# Sus scrofa SRPRB (Signal recognition particle receptor subunit beta) [A0A5G2QD86]

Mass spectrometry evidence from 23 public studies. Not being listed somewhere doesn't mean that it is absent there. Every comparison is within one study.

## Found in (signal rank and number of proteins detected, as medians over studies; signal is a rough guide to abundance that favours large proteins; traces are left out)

pancreas | #240 of 6500 (2 studies, 210 to 260)
anterior pituitary cells | #880 of 6400 (1 study)
pancreatic ductal organoids | #1300 of 8300 (1 study)
IPEC-J2 cells (Sus scrofa with Salmonella enterica) | #650 of 2100 (1 study)
liver | #880 of 3700 (2 studies, 810 to 950)
duodenum | #890 of 3500 (1 study)
IPEC-J2 cells | #680 of 2000 (1 study)
pituitary gland | #1300 of 6400 (1 study)
granulosa cells | #960 of 3100 (1 study)
skeletal muscle | #990 of 3000 (1 study)
artery | #990 of 2100 (1 study)
ileum | #1300 of 3300 (1 study)
lung | #1800 of 6100 (1 study)
endometrium | #1700 of 5100 (1 study)
heart | #1200 of 2400 (1 study)
vocal fold | #1000 of 1600 (1 study)
cecum | #1600 of 3500 (1 study)
proximal colon | #1600 of 3500 (1 study)
breast | #1300 of 2200 (1 study)
longissimus dorsi muscle | #2200 of 5100 (1 study)
stomach fundus | #1500 of 2400 (1 study)
heart left ventricle | #1900 of 3500 (1 study)
cerebral cortex | #2300 of 4600 (1 study)
lung | #2300 of 4600 (1 study)
stomach pylorus | #1900 of 3000 (1 study)
caudate nucleus | #2600 of 5100 (1 study)
kidney | #2100 of 3300 (1 study)
jejunum | #2200 of 3500 (1 study)
lung lower lobe | #2200 of 3200 (1 study)

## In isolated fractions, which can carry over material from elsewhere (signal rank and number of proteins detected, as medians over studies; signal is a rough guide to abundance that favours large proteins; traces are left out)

gastric parietal cells, stimulation-associated vesicles | #570 of 2400 (1 study)

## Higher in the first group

6 months vs 0 months old, small-body Lijiang pigs, in longissimus dorsi muscle of small-body Lijiang pigs: 1.5× (n=3)